**PA14_30360 – Putative anthranilate phosphoribosyltransferase, Pseudomonas aeruginosa**

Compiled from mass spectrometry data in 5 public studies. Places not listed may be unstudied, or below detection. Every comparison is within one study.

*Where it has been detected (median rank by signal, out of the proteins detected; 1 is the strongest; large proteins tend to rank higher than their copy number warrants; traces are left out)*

• pellicle biofilm | rank 230 of 1800 (1 study)
• cultured cells | rank 940 of 2700 (5 studies, 520 to 1300)

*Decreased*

• Pseudomonas aeruginosa UCBPP-PA14 cells in MOPS minimal medium; nutrient-replete growth vs 48 h nitrogen starvation: 2.1× (n=4)